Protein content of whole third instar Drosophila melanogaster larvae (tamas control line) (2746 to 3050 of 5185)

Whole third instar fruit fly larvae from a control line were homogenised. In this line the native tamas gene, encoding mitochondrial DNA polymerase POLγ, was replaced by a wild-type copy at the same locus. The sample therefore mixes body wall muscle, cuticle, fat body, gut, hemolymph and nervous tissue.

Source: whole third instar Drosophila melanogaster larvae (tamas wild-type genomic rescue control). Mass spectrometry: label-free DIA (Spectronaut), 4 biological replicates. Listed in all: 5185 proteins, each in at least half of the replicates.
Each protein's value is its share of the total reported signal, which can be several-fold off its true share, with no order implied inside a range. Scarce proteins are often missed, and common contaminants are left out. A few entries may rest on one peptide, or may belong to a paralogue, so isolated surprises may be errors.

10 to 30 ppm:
{"symbol": "152078_at", "protein name": "glutaryl-CoA dehydrogenase (ETF)"}
{"symbol": 312, "protein name": "Mitochondrial assembly of ribosomal large subunit protein 1"}
{"symbol": "AANATL6", "protein name": "aralkylamine N-acetyltransferase"}
{"symbol": "Acbp8", "protein name": "LD35087p"}
{"symbol": "Acph-1", "protein name": "acid phosphatase"}
{"symbol": "Ae2", "protein name": "Anion exchange protein"}
{"symbol": "AgmNAT", "protein name": "aralkylamine N-acetyltransferase"}
{"symbol": "Akt", "protein name": "RAC serine/threonine-protein kinase"}
{"symbol": "Alp4", "protein name": "Alkaline phosphatase 4"}
{"symbol": "Alp6", "protein name": "Alkaline phosphatase"}
{"symbol": "Amacr", "protein name": "Alpha-methylacyl-CoA racemase, isoform A"}
{"symbol": "anon-87Ab", "protein name": "LD21727p"}
{"symbol": "aPKC", "protein name": "Atypical protein kinase C"}
{"symbol": "APP-BP1", "protein name": "Nedd8-activating enzyme E1 regulatory subunit"}
{"symbol": "arm", "protein name": "Armadillo segment polarity protein"}
{"symbol": "Arp10", "protein name": "Actin-related protein 10, isoform A"}
{"symbol": "Arpc3A", "protein name": "Actin-related protein 2/3 complex subunit 3"}
{"symbol": "Art8", "protein name": "type I protein arginine methyltransferase"}
{"symbol": "aru", "protein name": "Arouser, isoform A"}
{"symbol": "asf1", "protein name": "Histone chaperone asf1"}
{"symbol": "Atg9", "protein name": "Autophagy-related protein 9"}
{"symbol": "BcDNA:AT13539", "protein name": "AT13539p"}
{"symbol": "BcDNA:RH34302", "protein name": "GEO09602p1"}
{"symbol": "BcDNA:SD08776", "protein name": "FI21255p1"}
{"symbol": "BEAF-32", "protein name": "Boundary element associated factor"}
{"symbol": "beg", "protein name": "Probable malonyl-CoA-acyl carrier protein transacylase, mitochondrial"}
{"symbol": "BEST:LD19244", "protein name": "Uncharacterized protein, isoform B"}
{"symbol": "beta-Man", "protein name": "beta-mannosidase"}
{"symbol": "BI-1", "protein name": "Bax inhibitor 1"}
{"symbol": "blp", "protein name": "Mitochondrial import inner membrane translocase subunit Tim16"}
{"symbol": "cact", "protein name": "NF-kappa-B inhibitor cactus"}
{"symbol": "CAH2", "protein name": "carbonic anhydrase"}
{"symbol": "CAHbeta", "protein name": "Carbonic anhydrase"}
{"symbol": "Cdep", "protein name": "FERM, ARHGEF and pleckstrin domain-containing protein 1"}
{"symbol": "cDIP", "protein name": "Common Dpr-interacting protein"}
{"symbol": "CG10220", "protein name": "RH47216p"}
{"symbol": "CG11583", "protein name": "Ribosome biogenesis protein BRX1 homolog"}
{"symbol": "CG1161", "protein name": "Uncharacterized protein CG1161"}
{"symbol": "CG12056", "protein name": "Neuferricin homolog"}
{"symbol": "CG12466", "protein name": "MIP01391p"}
{"symbol": "CG13621", "protein name": "BolA-like protein DDB_G0274169"}
{"symbol": "CG1542", "protein name": "Probable rRNA-processing protein EBP2 homolog"}
{"symbol": "CG17683", "protein name": "Probable cytosolic Fe-S cluster assembly factor CG17683"}
{"symbol": "CG18238", "protein name": "GH28815p"}
{"symbol": "CG2640", "protein name": "GH28833p"}
{"symbol": "CG30491;CG30495", "protein name": "NADP-retinol dehydrogenase"}
{"symbol": "CG31957", "protein name": "Probable RNA-binding protein EIF1AD"}
{"symbol": "CG5822", "protein name": "LP22840p"}
{"symbol": "CG7218", "protein name": "Protein TAPT1 homolog"}
{"symbol": "CG7647", "protein name": "Carboxypeptidase"}
{"symbol": "CG8054", "protein name": "GH23453p"}
{"symbol": "CG8654-RA", "protein name": "GH28654p"}
{"symbol": "CHMP2B", "protein name": "Charged multivesicular body protein 2b"}
{"symbol": "Chro", "protein name": "Chromator, isoform A"}
{"symbol": "Ciao1", "protein name": "Probable cytosolic iron-sulfur protein assembly protein Ciao1"}
{"symbol": "Clbn", "protein name": "Ribosome quality control complex subunit NEMF homolog"}
{"symbol": "CLIP-190", "protein name": "Restin homolog"}
{"symbol": "cni", "protein name": "Protein cornichon"}
{"symbol": "Cog3", "protein name": "Conserved oligomeric Golgi complex subunit 3"}
{"symbol": "Cog4", "protein name": "Conserved oligomeric Golgi complex subunit 4"}
{"symbol": "Cog8", "protein name": "Conserved oligomeric Golgi complex subunit 8"}
{"symbol": "Cortactin", "protein name": "Cortactin, isoform A"}
{"symbol": "Cpr12A", "protein name": "Cuticular protein 12A"}
{"symbol": "Cpr92F", "protein name": "Cuticular protein 92F"}
{"symbol": "Cpr97Ea", "protein name": "Cuticular protein 97Ea, isoform B"}
{"symbol": "CT16355", "protein name": "RE59088p"}
{"symbol": "ctg", "protein name": "Galectin"}
{"symbol": "Ctl1", "protein name": "Choline transporter-like 1"}
{"symbol": "Ctps", "protein name": "CTP synthase"}
{"symbol": "Ctr1B", "protein name": "Copper transport protein"}
{"symbol": "Cul2", "protein name": "Cullin-2"}
{"symbol": "Cul3", "protein name": "Cullin 3, isoform F"}
{"symbol": "cyp33", "protein name": "Peptidyl-prolyl cis-trans isomerase E"}
{"symbol": "Cypl", "protein name": "Peptidyl-prolyl cis-trans isomerase"}
{"symbol": "dally", "protein name": "Division abnormally delayed protein"}
{"symbol": "Dd", "protein name": "CTD nuclear envelope phosphatase 1 homolog"}
{"symbol": "Der-2", "protein name": "Derlin"}
{"symbol": "Dmac2", "protein name": "Distal membrane arm assembly component 2"}
{"symbol": "Dmel\\CG10051", "protein name": "FXNA-like protease"}
{"symbol": "Dmel\\CG10182", "protein name": "RE58966p"}
{"symbol": "Dmel\\CG10413", "protein name": "Solute carrier family 12 member 9"}
{"symbol": "Dmel\\CG11127", "protein name": "GH12965p"}
{"symbol": "Dmel\\CG11158", "protein name": "RH22417p"}
{"symbol": "Dmel\\CG11345", "protein name": "Uncharacterized protein"}
{"symbol": "Dmel\\CG11655", "protein name": "RH04535p"}
{"symbol": "Dmel\\CG11737", "protein name": "RE12402p"}
{"symbol": "Dmel\\CG11858", "protein name": "Peptidyl-prolyl cis-trans isomerase"}
{"symbol": "Dmel\\CG12567", "protein name": "LD01937p"}
{"symbol": "Dmel\\CG12576", "protein name": "RE18169p"}
{"symbol": "Dmel\\CG1265", "protein name": "Solute carrier family 66 member 3"}
{"symbol": "Dmel\\CG13040", "protein name": "MIP30038p"}
{"symbol": "Dmel\\CG13117", "protein name": "GEO07195p1"}
{"symbol": "Dmel\\CG13659", "protein name": "IP11858p"}
{"symbol": "Dmel\\CG14480", "protein name": "AT07420p"}
{"symbol": "Dmel\\CG15739", "protein name": "RE04130p"}
{"symbol": "Dmel\\CG1607", "protein name": "GH11014p"}
{"symbol": "Dmel\\CG18507", "protein name": "Uncharacterized protein, isoform D"}
{"symbol": "Dmel\\CG2681", "protein name": "RING-type E3 ubiquitin transferase"}
{"symbol": "Dmel\\CG2812", "protein name": "Uncharacterized protein"}
{"symbol": "Dmel\\CG3040", "protein name": "GM01152p"}
{"symbol": "Dmel\\CG34228", "protein name": "HDC05827"}
{"symbol": "Dmel\\CG3436", "protein name": "U5 small nuclear ribonucleoprotein 40 kDa protein"}
{"symbol": "Dmel\\CG3448", "protein name": "RE59279p"}
{"symbol": "Dmel\\CG3842", "protein name": "GH10714p"}
{"symbol": "Dmel\\CG4020", "protein name": "Fatty acyl-CoA reductase"}
{"symbol": "Dmel\\CG4053", "protein name": "Peptidase S1 domain-containing protein"}
{"symbol": "Dmel\\CG42354", "protein name": "Uncharacterized protein, isoform F"}
{"symbol": "Dmel\\CG4301", "protein name": "Phospholipid-transporting ATPase"}
{"symbol": "Dmel\\CG43060", "protein name": "Uncharacterized protein, isoform A"}
{"symbol": "Dmel\\CG43799", "protein name": "Uncharacterized protein"}
{"symbol": "Dmel\\CG45089", "protein name": "Uncharacterized protein, isoform A"}
{"symbol": "Dmel\\CG5068", "protein name": "Protein phosphatase methylesterase 1"}
{"symbol": "Dmel\\CG5131", "protein name": "Mitochondrial inner membrane protease ATP23"}
{"symbol": "Dmel\\CG5246", "protein name": "Peptidase S1 domain-containing protein"}
{"symbol": "Dmel\\CG5346", "protein name": "FI07970p"}
{"symbol": "Dmel\\CG5381", "protein name": "Uncharacterized protein, isoform A"}
{"symbol": "Dmel\\CG5555", "protein name": "BRCA1-associated protein"}
{"symbol": "Dmel\\CG5618", "protein name": "LP10922p"}
{"symbol": "Dmel\\CG5828", "protein name": "4'-phosphopantetheine phosphatase"}
{"symbol": "Dmel\\CG5886", "protein name": "GH01188p"}
{"symbol": "Dmel\\CG5913", "protein name": "Protein FAM98B"}
{"symbol": "Dmel\\CG6067", "protein name": "Peptidase S1 domain-containing protein"}
{"symbol": "Dmel\\CG6356", "protein name": "FI05810p"}
{"symbol": "Dmel\\CG6834", "protein name": "FI23918p1"}
{"symbol": "Dmel\\CG6933", "protein name": "LP24295p"}
{"symbol": "Dmel\\CG7084", "protein name": "RH23644p"}
{"symbol": "Dmel\\CG7231", "protein name": "MIP16184p"}
{"symbol": "Dmel\\CG7523", "protein name": "Transmembrane protein 192"}
{"symbol": "Dmel\\CG7556", "protein name": "GH07340p"}
{"symbol": "Dmel\\CG7900", "protein name": "Amidase domain-containing protein"}
{"symbol": "Dmel\\CG8043", "protein name": "GH14121p"}
{"symbol": "Dmel\\CG8067", "protein name": "Arginine-hydroxylase NDUFAF5, mitochondrial"}
{"symbol": "Dmel\\CG8149", "protein name": "LD31448p"}
{"symbol": "Dmel\\CG8460", "protein name": "Chitinase domain-containing protein 1"}
{"symbol": "Dmel\\CG8516", "protein name": "Uncharacterized protein"}
{"symbol": "Dmel\\CG8531", "protein name": "LD27406p"}
{"symbol": "Dmel\\CG8578", "protein name": "LD07988p"}
{"symbol": "Dmel\\CG8768", "protein name": "GH17516p"}
{"symbol": "Dmel\\CG8892", "protein name": "UBX domain-containing protein 7"}
{"symbol": "Dmel\\CG8927", "protein name": "Uncharacterized protein, isoform C"}
{"symbol": "Dmel\\CG8952", "protein name": "Peptidase S1 domain-containing protein"}
{"symbol": "Dmel\\CG9330", "protein name": "ATP-binding cassette sub-family F member 3"}
{"symbol": "Dmel\\CG9717", "protein name": "RE02508p"}
{"symbol": "Dmel\\CG9752", "protein name": "Queuosine 5'-phosphate N-glycosylase/hydrolase"}
{"symbol": "Dmel\\CG9837", "protein name": "Uncharacterized protein, isoform D"}
{"symbol": "dnc", "protein name": "3',5'-cyclic-AMP phosphodiesterase"}
{"symbol": "Dref", "protein name": "DNA replication-related element factor, isoform A"}
{"symbol": "ebi", "protein name": "F-box-like/WD repeat-containing protein ebi"}
{"symbol": "Edem2", "protein name": "alpha-1,2-Mannosidase"}
{"symbol": "EG:BACR7A4.13", "protein name": "EG:BACR7A4.13 protein"}
{"symbol": "Elp3", "protein name": "Elongator complex protein 3"}
{"symbol": "EMC5", "protein name": "Membrane magnesium transporter"}
{"symbol": "epsilonTry", "protein name": "Trypsin epsilon"}
{"symbol": "Fdx1", "protein name": "Adrenodoxin-like protein 1, mitochondrial"}
{"symbol": "fmt", "protein name": "Fiery mountain, isoform B"}
{"symbol": "fru", "protein name": "Sex determination protein fruitless"}
{"symbol": "fz2", "protein name": "Frizzled-2"}
{"symbol": "Gad1", "protein name": "Glutamate decarboxylase"}
{"symbol": "gas", "protein name": "carboxylesterase"}
{"symbol": "GCC185", "protein name": "FI04457p"}
{"symbol": "GCR1", "protein name": "RE35358p"}
{"symbol": "Grip84", "protein name": "Gamma-tubulin complex component"}
{"symbol": "GstE10", "protein name": "Glutathione S transferase E10, isoform A"}
{"symbol": "GstZ1", "protein name": "Probable maleylacetoacetate isomerase 1"}
{"symbol": "Herc4", "protein name": "HECT and RLD domain containing E3 ubiquitin ligase 4, isoform C"}
{"symbol": "HP1b", "protein name": "FI06908p"}
{"symbol": "Hrd3", "protein name": "HMG-coA reductase degradation 3, isoform A"}
{"symbol": "HSP20", "protein name": "NudC domain-containing protein 1"}
{"symbol": "Hsp22", "protein name": "Heat shock protein 22"}
{"symbol": "Ibf2", "protein name": "Insulator binding factor 2"}
{"symbol": "Idi", "protein name": "isopentenyl-diphosphate Delta-isomerase"}
{"symbol": "ifc", "protein name": "Sphingolipid delta(4)-desaturase DES1"}
{"symbol": "IntS11", "protein name": "Integrator complex subunit 11"}
{"symbol": "Inx7", "protein name": "Innexin inx7"}
{"symbol": "Isha", "protein name": "Insulator su(Hw) mRNA adaptor, isoform D"}
{"symbol": "Jra", "protein name": "Transcription factor Jra"}
{"symbol": "kl-5", "protein name": "Male fertility factor kl5"}
{"symbol": "koi", "protein name": "Klaroid, isoform D"}
{"symbol": "krz", "protein name": "Kurtz arrestin"}
{"symbol": "Ktl", "protein name": "GH08630p"}
{"symbol": "l(1)G0289", "protein name": "LD40707p"}
{"symbol": "l(2)gd1", "protein name": "Coiled-coil and C2 domain-containing protein 1-like"}
{"symbol": "l(3)87Df", "protein name": "Cytochrome c oxidase assembly protein COX20, mitochondrial"}
{"symbol": "LD30049", "protein name": "LD30049p"}
{"symbol": "LeuRS-m", "protein name": "leucine--tRNA ligase"}
{"symbol": "lincRNA.S5087", "protein name": "Uncharacterized protein, isoform A"}
{"symbol": "LManI", "protein name": "Alpha-mannosidase"}
{"symbol": "LManIV", "protein name": "Alpha-mannosidase"}
{"symbol": "LP06294.5prime", "protein name": "LP17136p"}
{"symbol": "Lsm12a", "protein name": "LSM12 homolog A"}
{"symbol": "Madm", "protein name": "Nuclear receptor-binding protein homolog"}
{"symbol": "Mcm2", "protein name": "DNA replication licensing factor Mcm2"}
{"symbol": "Mcm3", "protein name": "DNA replication licensing factor Mcm3"}
{"symbol": "Mdr50", "protein name": "ABC-type xenobiotic transporter"}
{"symbol": "meep", "protein name": "Meep"}
{"symbol": "mEFTu2", "protein name": "Elongation factor Tu, mitochondrial"}
{"symbol": "MEP-1", "protein name": "MOG interacting and ectopic P-granules protein 1"}
{"symbol": "MESR6", "protein name": "Misexpression suppressor of ras 6, isoform B"}
{"symbol": "Mia40", "protein name": "GEO12235p1"}
{"symbol": "mRpL2", "protein name": "Mitochondrial ribosomal protein L2"}
{"symbol": "mRpL30", "protein name": "Large ribosomal subunit protein uL30m"}
{"symbol": "mRpL4", "protein name": "Large ribosomal subunit protein uL4m"}
{"symbol": "mRpL42", "protein name": "Large ribosomal subunit protein mL42"}
{"symbol": "mRpL51", "protein name": "Large ribosomal subunit protein mL51"}
{"symbol": "mRpL52", "protein name": "Large ribosomal subunit protein mL52"}
{"symbol": "mRpL53", "protein name": "Large ribosomal subunit protein mL53"}
{"symbol": "mRpS11", "protein name": "Mitochondrial ribosomal protein S11"}
{"symbol": "mRpS18A", "protein name": "Large ribosomal subunit protein mL66"}
{"symbol": "mRpS24", "protein name": "Small ribosomal subunit protein uS3m"}
{"symbol": "mRpS26", "protein name": "Small ribosomal subunit protein mS26"}
{"symbol": "mRpS29", "protein name": "Small ribosomal subunit protein mS29"}
{"symbol": "mRpS9", "protein name": "Small ribosomal subunit protein uS9m"}
{"symbol": "nahoda", "protein name": "GH04942p"}
{"symbol": "Ndae1", "protein name": "Anion exchange protein"}
{"symbol": "NdufAF4", "protein name": "NADH dehydrogenase [ubiquinone] 1 alpha subcomplex assembly factor 4"}
{"symbol": "Nepl6", "protein name": "LP16634p"}
{"symbol": "NimC1", "protein name": "Nimrod C1, isoform A"}
{"symbol": "NO66", "protein name": "Bifunctional lysine-specific demethylase and histidyl-hydroxylase NO66"}
{"symbol": "Nop10", "protein name": "H/ACA ribonucleoprotein complex subunit 3"}
{"symbol": "Nrt", "protein name": "Neurotactin"}
{"symbol": "nSyb", "protein name": "Neuronal synaptobrevin"}
{"symbol": "Nt5c", "protein name": "5' nucleotidase C, isoform C"}
{"symbol": "Ntan1", "protein name": "N-terminal amidohydrolase 1, isoform C"}
{"symbol": "Nup62", "protein name": "Nuclear pore glycoprotein p62"}
{"symbol": "Nup93-1", "protein name": "Nuclear pore complex protein Nup93-1"}
{"symbol": "Oga", "protein name": "protein O-GlcNAcase"}
{"symbol": "osi", "protein name": "Electron transfer flavoprotein regulatory factor 1 homolog"}
{"symbol": "Osi2", "protein name": "LP14110p"}
{"symbol": "Ostm1", "protein name": "GH26007p"}
{"symbol": "out", "protein name": "BcDNA.LD28120"}
{"symbol": "Pak3", "protein name": "non-specific serine/threonine protein kinase"}
{"symbol": "pch2", "protein name": "LD24646p"}
{"symbol": "Pex11ab", "protein name": "Peroxin 11"}
{"symbol": "Pex6", "protein name": "Peroxisomal ATPase PEX6"}
{"symbol": "Pgam5", "protein name": "Serine/threonine-protein phosphatase Pgam5, mitochondrial"}
{"symbol": "Pgcl", "protein name": "FI01813p"}
{"symbol": "Pgk2", "protein name": "Phosphoglycerate kinase"}
{"symbol": "PH4alphaEFB", "protein name": "procollagen-proline 4-dioxygenase"}
{"symbol": "PH4alphaSG2", "protein name": "procollagen-proline 4-dioxygenase"}
{"symbol": "PheRS-m", "protein name": "Probable phenylalanine--tRNA ligase, mitochondrial"}
{"symbol": "PhLP3", "protein name": "Phosducin-like protein 3"}
{"symbol": "PIG-S", "protein name": "Phosphatidylinositol glycan anchor biosynthesis class S"}
{"symbol": "Pis", "protein name": "CDP-diacylglycerol--inositol 3-phosphatidyltransferase"}
{"symbol": "PNPase", "protein name": "polyribonucleotide nucleotidyltransferase"}
{"symbol": "Polr2A", "protein name": "DNA-directed RNA polymerase II subunit RPB1"}
{"symbol": "Polr2I", "protein name": "DNA-directed RNA polymerase II subunit RPB9"}
{"symbol": "pot", "protein name": "GH09980p"}
{"symbol": "PP2C", "protein name": "GM14138p"}
{"symbol": "Ppcs", "protein name": "Phosphopantothenoylcysteine synthetase, isoform C"}
{"symbol": "Ppdh", "protein name": "Carbonyl reductase, isoform A"}
{"symbol": "Ppt1", "protein name": "Palmitoyl-protein thioesterase 1"}
{"symbol": "Psi", "protein name": "LD35640p"}
{"symbol": "Ptpa", "protein name": "Serine/threonine-protein phosphatase 2A activator"}
{"symbol": "pyd", "protein name": "Polychaetoid, isoform O"}
{"symbol": "Qsox2", "protein name": "Sulfhydryl oxidase"}
{"symbol": "r-cup", "protein name": "FI06015p"}
{"symbol": "Rac2", "protein name": "Ras-related protein Rac2"}
{"symbol": "RagA-B", "protein name": "GH04846p"}
{"symbol": "Rbp1-like", "protein name": "Rbp1-like, isoform B"}
{"symbol": "ref(2)P", "protein name": "Protein ref(2)P"}
{"symbol": "Rep", "protein name": "Rab proteins geranylgeranyltransferase component A"}
{"symbol": "robl", "protein name": "Dynein light chain roadblock"}
{"symbol": "Roc1a", "protein name": "RING-box protein 1A"}
{"symbol": "Rok", "protein name": "Rho-associated protein kinase"}
{"symbol": "RpL24-like", "protein name": "Probable ribosome biogenesis protein RLP24"}
{"symbol": "Rrp46", "protein name": "FI06805p"}
{"symbol": "SCAR", "protein name": "Wiskott-Aldrich syndrome protein family member"}
{"symbol": "Sdhaf3", "protein name": "Succinate dehydrogenase assembly factor 3, mitochondrial"}
{"symbol": "SF1", "protein name": "Branchpoint-bridging protein"}
{"symbol": "Sf3a1", "protein name": "Splicing factor 3A subunit 1"}
{"symbol": "Sil1", "protein name": "Nucleotide exchange factor Sil1"}
{"symbol": "SLIRP2", "protein name": "GEO11133p1"}
{"symbol": "Smvt", "protein name": "FI02923p"}
{"symbol": "snama", "protein name": "Something that sticks like glue, isoform A"}
{"symbol": "Snap24", "protein name": "Synaptosomal-associated protein"}
{"symbol": "snf", "protein name": "U1 small nuclear ribonucleoprotein A"}
{"symbol": "Spase12", "protein name": "Signal peptidase complex subunit 1"}
{"symbol": "Srp19", "protein name": "Signal recognition particle 19 kDa protein"}
{"symbol": "Surf6", "protein name": "Surfeit locus protein 6 homolog"}
{"symbol": "Svil", "protein name": "Supervillin, isoform X"}
{"symbol": "Syt1", "protein name": "Synaptotagmin 1"}
{"symbol": "Tailor", "protein name": "Terminal uridylyltransferase Tailor"}
{"symbol": "Tap42", "protein name": "LD07294p"}
{"symbol": "tartan/capricious-like", "protein name": "RE09008p"}
{"symbol": "Tbca", "protein name": "Tubulin-specific chaperone A"}
{"symbol": "Tcs3", "protein name": "Probable tRNA N6-adenosine threonylcarbamoyltransferase"}
{"symbol": "Tep3", "protein name": "TEP1-F"}
{"symbol": "Timmdc1", "protein name": "Complex I assembly factor TIMMDC1, mitochondrial"}
{"symbol": "tnc", "protein name": "Tenectin isoform 1"}
{"symbol": "TORIP", "protein name": "LD31235p"}
{"symbol": "trc", "protein name": "Serine/threonine-protein kinase tricornered"}
{"symbol": "Tsp42Ea", "protein name": "Tetraspanin"}
{"symbol": "TTLL12", "protein name": "LD38689p"}
{"symbol": "tud", "protein name": "Protein tudor"}
{"symbol": "TwdlT", "protein name": "LP07342p"}
{"symbol": "TyrRS-m", "protein name": "Tyrosine--tRNA ligase, mitochondrial"}
{"symbol": "Ubr1", "protein name": "E3 ubiquitin-protein ligase UBR1"}
{"symbol": "Ubr3", "protein name": "E3 ubiquitin-protein ligase Ubr3"}
{"symbol": "Ugt301D1", "protein name": "UDP-glucuronosyltransferase"}
{"symbol": "Upf1", "protein name": "Regulator of nonsense transcripts 1 homolog"}
{"symbol": "Urm1", "protein name": "Ubiquitin-related modifier 1 homolog"}
{"symbol": "Vps29", "protein name": "Vacuolar protein sorting-associated protein 29"}
{"symbol": "vsg", "protein name": "Visgun, isoform E"}
{"symbol": "ytr", "protein name": "U4/U6.U5 small nuclear ribonucleoprotein 27 kDa protein"}
{"symbol": "Zn72D", "protein name": "Zinc-finger protein at 72D, isoform B"}